# Homo sapiens TERF2IP (Telomeric repeat-binding factor 2-interacting protein 1) [Q9NYB0] (entries 1 to 224 of 674)

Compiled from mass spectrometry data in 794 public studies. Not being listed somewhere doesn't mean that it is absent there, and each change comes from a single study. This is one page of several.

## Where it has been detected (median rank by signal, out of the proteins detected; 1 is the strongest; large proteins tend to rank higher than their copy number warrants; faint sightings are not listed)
• IGROV1 cells | rank 370 of 5200 (1 study)
• ES-2 cells | rank 370 of 4800 (1 study)
• KURAMOCHI cells | rank 440 of 5100 (1 study)
• OVSAHO cells | rank 520 of 5000 (1 study)
• brain organoids (Homo sapiens with Oropouche virus) | rank 600 of 5200 (1 study)
• neurons | rank 650 of 5800 (1 study)
• CaOV3 cells | rank 620 of 5000 (1 study)
• neural retina | rank 260 of 810 (1 study)
• NIH:OVCAR-3 cells | rank 670 of 4900 (1 study)
• medulloblastoma tumor | rank 930 of 8300 (1 study)
• bone marrow reticulocytes | rank 430 of 1700 (1 study)
• double-positive cells | rank 810 of 5800 (1 study)
• cardiac organoids | rank 890 of 6600 (1 study)
• SK-MEL-147 cells | rank 980 of 8000 (1 study)
• soleus muscle | rank 840 of 5800 (1 study)
• JJN-3 cells | rank 1100 of 8400 (1 study)
• RC-K8 cells | rank 1100 of 7800 (1 study)
• iPSC-derived neural cells | rank 1200 of 8300 (1 study)
• iPSC-derived dopaminergic neurons | rank 1300 of 8800 (1 study)
• BT40 cells | rank 910 of 4600 (1 study)
• lymphoma cell lines | rank 1300 of 9100 (1 study)
• medulloblastoma | rank 1200 of 7700 (2 studies, 900 to 1500)
• testis | rank 1100 of 5700 (1 study)
• NALM-6 cells | rank 1300 of 8100 (1 study)
• pluripotent stem cell-derived neurons | rank 900 of 4100 (1 study)
• reticulocytes | rank 490 of 1200 (1 study)
• JeKo-1 cells | rank 1100 of 5500 (1 study)
• leukemic stem/progenitor cells | rank 1300 of 7800 (1 study)
• Flp-In T-REx 293 cells | rank 1300 of 8300 (1 study)
• SK-N-BE(2) cells (Homo sapiens with Human alphaherpesvirus 3) | rank 1100 of 5600 (1 study)
• SK-OV-3 cells | rank 960 of 3900 (3 studies, 640 to 1800)
• mobilized peripheral blood CD34+ cells | rank 1400 of 8300 (1 study)
• induced regulatory T cells | rank 940 of 3500 (1 study)
• MOLT-4 cells | rank 1200 of 5600 (2 studies)
• memory T cells | rank 1200 of 5500 (1 study)
• tonsil | rank 1200 of 5000 (1 study)
• Jurkat cells | rank 1300 of 5900 (18 studies, middle half 1200 to 1500)
• VL-17A cells | rank 1300 of 6100 (1 study)
• acute myeloid leukemia cells | rank 1100 of 4300 (1 study)
• Burkitt lymphoma tumor | rank 1200 of 4900 (1 study)
• colon cancer cells | rank 1300 of 6100 (1 study)
• LP-1 cells | rank 1500 of 8100 (1 study)
• activated CD4+ T cells | rank 1000 of 3400 (1 study)
• mammary xenograft tumor (Homo sapiens with Mus musculus) | rank 1500 of 8100 (1 study)
• LS180 cells | rank 1800 of 11000 (1 study)
• naive T cells | rank 1300 of 5400 (1 study)
• B cells | rank 1200 of 4400 (2 studies, 980 to 1400)
• T2 cells | rank 1200 of 4700 (1 study)
• CD4+ T cells | rank 1600 of 7700 (3 studies, 1100 to 1900)
• iPSC-derived neuronal cells | rank 1600 of 7600 (1 study)
• HL-60 cells | rank 1300 of 5400 (5 studies, 1100 to 2400)
• Merkel cell carcinoma xenograft tumor (Homo sapiens with Mus musculus) | rank 1900 of 11000 (1 study)
• KMS-34 cells | rank 1200 of 4700 (1 study)
• EBC-1 cells | rank 1300 of 5000 (2 studies, 710 to 1900)
• SEM cells | rank 1700 of 8100 (1 study)
• lymphoblastoid cells | rank 1100 of 3600 (2 studies, 930 to 1300)
• cerebellum | rank 1200 of 3700 (4 studies, 740 to 2000)
• AMO-1 cells | rank 1400 of 5300 (1 study)
• peripheral blood AML blasts | rank 1400 of 5500 (1 study)
• KARPAS-45 cells | rank 1100 of 3400 (1 study)
• RPMI-8226 cells | rank 1500 of 6200 (2 studies, 980 to 2000)
• AML blasts | rank 1400 of 5800 (2 studies, 1400 to 1500)
• stem cell-derived islets | rank 1300 of 4700 (1 study)
• telencephalic organoids | rank 1500 of 5900 (1 study)
• SW620 cells | rank 1600 of 6500 (5 studies, 1000 to 2200)
• A375R cells | rank 1500 of 5600 (1 study)
• neural progenitor cells | rank 1600 of 6500 (4 studies, 940 to 2400)
• MDA-MB-468 cells | rank 2100 of 11000 (1 study)
• CD34+ hematopoietic stem/progenitor cells | rank 1700 of 7000 (1 study)
• cervical squamous cell carcinoma cells | rank 1600 of 6300 (1 study)
• iPSC-derived midbrain progenitor cells | rank 1600 of 6700 (1 study)
• SiHa cells (Homo sapiens with Human papillomavirus type 16) | rank 1300 of 3900 (1 study)
• MAST109 cells | rank 1900 of 8700 (1 study)
• chronic lymphocytic leukemia cells | rank 1300 of 3800 (3 studies, 980 to 2500)
• peripheral blood mononuclear cells | rank 1600 of 6100 (4 studies, 920 to 2400)
• melanoma | rank 1800 of 7400 (2 studies, 1300 to 2300)
• dentate gyrus | rank 1400 of 4900 (1 study)
• regulatory T cells | rank 1200 of 3100 (1 study)
• Hs 578T cells | rank 1500 of 5500 (1 study)
• bone marrow plasma cells | rank 1600 of 5900 (1 study)
• pancreatic islets | rank 1500 of 5200 (2 studies, 850 to 2200)
• HaCaT cells (Homo sapiens with Human alphaherpesvirus 1) | rank 1600 of 5800 (1 study)
• CD4+CCR6+ T cells | rank 1500 of 5000 (1 study)
• OPM-2 cells | rank 1900 of 8100 (1 study)
• CD8+ CAR-T cells | rank 1700 of 6400 (1 study)
• RS4;11 cells | rank 1600 of 5800 (1 study)
• T-ALL cells | rank 1500 of 4800 (2 studies, 1000 to 2000)
• CCRF-CEM cells | rank 1300 of 3600 (1 study)
• thymus | rank 1200 of 3100 (1 study)
• LS1034 cells | rank 1900 of 7900 (1 study)
• LOUCY cells | rank 1300 of 3600 (1 study)
• BE(2)-C cells | rank 1600 of 5400 (2 studies, 1300 to 2000)
• peripheral blood leukemia cells | rank 1600 of 5600 (3 studies, 1300 to 1800)
• fibroblasts (Homo sapiens with Human betaherpesvirus 5) | rank 1800 of 6900 (1 study)
• NCI-H1975 cells | rank 2000 of 7900 (1 study)
• NBL-S cells | rank 1400 of 3900 (1 study)
• MOLT-16 cells | rank 1300 of 3400 (1 study)
• HSB-2 cells | rank 1300 of 3300 (1 study)
• ALL-SIL cells | rank 1300 of 3300 (1 study)
• cortical neurons | rank 1000 of 2200 (1 study)
• SCaBER cells | rank 1600 of 5400 (1 study)
• P12-ICHIKAWA cells | rank 1300 of 3300 (1 study)
• KYSE-270 cells | rank 2000 of 8300 (1 study)
• CD3+ T cells | rank 1300 of 3100 (1 study)
• skeletal muscle fibers | rank 1300 of 3200 (1 study)
• Mast97 cells | rank 2100 of 8700 (1 study)
• conventional CD4+ T cells | rank 1200 of 3000 (1 study)
• neural stem cells | rank 2100 of 8400 (2 studies, 2000 to 2100)
• induced neurons | rank 2000 of 7600 (3 studies, 1500 to 2600)
• OCI-AML3 cells | rank 1600 of 5200 (2 studies, 1100 to 2200)
• umbilical cord blood | rank 1100 of 2200 (1 study)
• LM2 cells | rank 2000 of 7400 (1 study)
• SNU-423 cells | rank 1900 of 6600 (1 study)
• cortical plate | rank 1200 of 2600 (1 study)
• PSN1 cells | rank 2200 of 8900 (1 study)
• HPB-ALL cells | rank 1300 of 3200 (1 study)
• PeTa cells | rank 1400 of 3700 (1 study)
• KG-1a cells | rank 1800 of 6000 (1 study)
• CD34+ bone marrow cells | rank 1500 of 4100 (1 study)
• A2780 cells | rank 1800 of 6100 (4 studies, 380 to 3700)
• CD4+ CAR-T cells | rank 1700 of 5100 (1 study)
• occipital cortex | rank 1500 of 3800 (1 study)
• WaGa cells (Homo sapiens with Merkel cell polyomavirus) | rank 1600 of 4200 (1 study)
• Huh7 cells (Homo sapiens with SARS coronavirus) | rank 1900 of 6500 (1 study)
• Ramos cells | rank 1600 of 4500 (5 studies, 1300 to 2900)
• SU.86.86 cells | rank 2200 of 7900 (1 study)
• cortical organoids | rank 1700 of 4900 (4 studies, 1500 to 2100)
• BLM cells | rank 2100 of 7700 (1 study)
• HEL92.1.7 cells | rank 1900 of 5800 (1 study)
• TT cells | rank 2200 of 8100 (1 study)
• VM-Cub-1 cells | rank 1200 of 2400 (1 study)
• CD8+ T cells | rank 1200 of 2400 (2 studies, 1100 to 1300)
• PLB-985 cells | rank 1900 of 5900 (1 study)
• T cells | rank 1500 of 3700 (7 studies, 1000 to 2500)
• SD-1 cells | rank 1900 of 5700 (1 study)
• monocytes | rank 1600 of 3900 (1 study)
• Huh7 cells (Homo sapiens with Dengue virus) | rank 1100 of 1800 (1 study)
• OCI-AML2 cells | rank 1800 of 5200 (2 studies, 1400 to 2200)
• Huh7 cells | rank 2200 of 7400 (9 studies, middle half 2000 to 2400)
• AML cells | rank 1900 of 5800 (4 studies, 1600 to 3200)
• synovial fibroblasts | rank 1200 of 2200 (1 study)
• prostate cancer cells | rank 2100 of 7100 (3 studies, 880 to 2100)
• MIA PaCa-2 cells | rank 2000 of 6100 (7 studies, 1500 to 3900)
• KG-1 cells | rank 2000 of 6000 (1 study)
• PL-21 cells | rank 1900 of 5700 (1 study)
• fibroblasts (Homo sapiens with human cytomegalovirus) | rank 2100 of 6600 (1 study)
• ML-2 cells | rank 1900 of 5800 (1 study)
• HCT-15 cells | rank 2000 of 5900 (2 studies, 600 to 3300)
• Kasumi-1 cells | rank 1700 of 4500 (3 studies, 1500 to 2100)
• SeAx cells | rank 1500 of 3500 (1 study)
• PEER cells | rank 1500 of 3400 (1 study)
• H460 cells | rank 2100 of 6500 (1 study)
• MKL-1 cells (Homo sapiens with Merkel cell polyomavirus) | rank 1600 of 3900 (1 study)
• pancreatic neuroendocrine neoplasm | rank 2200 of 7000 (1 study)
• motor cortex | rank 1400 of 3000 (1 study)
• OCI-Ly1 cells | rank 2300 of 7900 (1 study)
• naive B cells | rank 1500 of 3300 (2 studies, 1200 to 1700)
• SH-SY5Y cells | rank 2200 of 7500 (13 studies, middle half 2000 to 2300)
• NCI-H929 cells | rank 2400 of 8500 (1 study)
• SUP-T1 cells | rank 1400 of 2700 (2 studies, 1300 to 1400)
• SK-N-BE(2) cells | rank 2100 of 6600 (2 studies, 1300 to 2900)
• HCT116 cells | rank 1900 of 5400 (31 studies, middle half 1600 to 2300)
• HaCaT cells | rank 2400 of 8400 (3 studies, 1800 to 3400)
• JHOC-5 cells | rank 2200 of 6900 (2 studies, 360 to 4000)
• TEX cells | rank 2200 of 6800 (1 study)
• OCI-AML5 cells | rank 2000 of 5900 (1 study)
• cerebral organoids | rank 2100 of 6500 (6 studies, 1400 to 3200)
• temporal lobe | rank 1600 of 3800 (1 study)
• white matter | rank 1900 of 5200 (2 studies, 350 to 3500)
• HEK293 cells | rank 2200 of 6800 (37 studies, middle half 2000 to 2900)
• SaOS-2 cells | rank 2000 of 5400 (2 studies, 1700 to 2200)
• cultured breast cell line | rank 2200 of 6900 (1 study)
• HFFF-TERT fibroblasts (Homo sapiens with human cytomegalovirus) | rank 2000 of 5800 (1 study)
• KCNR cells | rank 2500 of 8700 (1 study)
• MD55A3 cells | rank 2400 of 7700 (1 study)
• MelJuSo cells | rank 1900 of 5000 (2 studies, 1800 to 2100)
• iPSC-derived cortical neurons | rank 2000 of 5500 (2 studies, 1600 to 2400)
• kidney organoids | rank 1600 of 3500 (1 study)
• patient-derived glioblastoma cells | rank 1700 of 4100 (1 study)
• K562 cells | rank 2100 of 6200 (20 studies, middle half 1400 to 2800)
• ERα-CALUX cells | rank 1900 of 4700 (1 study)
• RKO cells | rank 2300 of 7000 (5 studies, 1800 to 3600)
• 1321N1 cells | rank 2800 of 11000 (1 study)
• cancer cell lines | rank 2300 of 6900 (2 studies, 1600 to 2900)
• Huh7 cells (Homo sapiens with MERS coronavirus) | rank 2300 of 6900 (1 study)
• HEK293T cells | rank 2000 of 5400 (40 studies, middle half 1700 to 2400)
• Huh7 cells (Homo sapiens with Poliovirus) | rank 1200 of 1800 (1 study)
• cultured cancer cells | rank 2500 of 8300 (1 study)
• SKM-1 cells | rank 2100 of 6000 (1 study)
• THP-1 macrophages (Homo sapiens with Vaccinia virus) | rank 2400 of 7200 (1 study)
• HEL cells | rank 2100 of 5500 (1 study)
• IMR-32 cells | rank 1600 of 3200 (1 study)
• C1R cells | rank 1300 of 2200 (1 study)
• A549-hACE2 cells | rank 2300 of 6700 (1 study)
• SET-2 cells | rank 2200 of 5900 (1 study)
• T-REx-293 cells | rank 2400 of 7100 (2 studies, 1900 to 2800)
• BT-474 cells | rank 2200 of 6100 (3 studies, 1100 to 2600)
• HFFF-TERT fibroblasts (Homo sapiens with Human betaherpesvirus 5) | rank 2400 of 7000 (2 studies, 1800 to 3000)
• spleen | rank 1600 of 3200 (1 study)
• MNT-1 cells | rank 2200 of 5800 (2 studies, 1400 to 3000)
• Huh7 cells (Homo sapiens with Zika virus) | rank 1200 of 1800 (1 study)
• A375 cells | rank 2200 of 6000 (13 studies, middle half 1900 to 2400)
• SIG-M5 cells | rank 2200 of 5800 (1 study)
• NB4 cells | rank 2000 of 4900 (2 studies, 1700 to 2300)
• iPSC-derived midbrain dopaminergic neurons | rank 2400 of 6800 (2 studies, 1600 to 3200)
• KBM-7 cells | rank 2500 of 7500 (1 study)
• MV4-11 cells | rank 2300 of 6300 (6 studies, 1400 to 3900)
• vertebra | rank 2200 of 5700 (1 study)
• frontal cortex | rank 1800 of 3700 (1 study)
• A549-hACE2 cells (Homo sapiens with Severe acute respiratory syndrome coronavirus 2) | rank 2400 of 6700 (1 study)
• HMy2.C1R cells | rank 2600 of 7700 (1 study)
• HEK293T cells (Homo sapiens with Severe acute respiratory syndrome coronavirus 2) | rank 2100 of 5200 (1 study)
• SK-MEL-239 cells | rank 2000 of 4700 (1 study)
• GSC456 glioblastoma stem cells | rank 2500 of 7000 (1 study)
• lung | rank 2900 of 9800 (2 studies, 2600 to 3300)
• 22Rv1 cells | rank 2100 of 5200 (7 studies, 1200 to 2500)
• pelvis bone marrow | rank 2200 of 5500 (1 study)
• A549 cells (Homo sapiens with Simian adenovirus Y25 with Severe acute respiratory syndrome coronavirus 2) | rank 2400 of 6400 (1 study)
• SK-MEL-2 cells | rank 2400 of 6600 (1 study)
• A431 cells | rank 2700 of 8000 (2 studies, 2000 to 3400)
• skin-derived mast cells | rank 1900 of 4100 (1 study)
• SKOV3-IP1 cells | rank 2400 of 6300 (1 study)
• peripheral blood leukocytes | rank 1900 of 4100 (1 study)
• MM.1S cells | rank 2300 of 5600 (8 studies, middle half 1500 to 2500)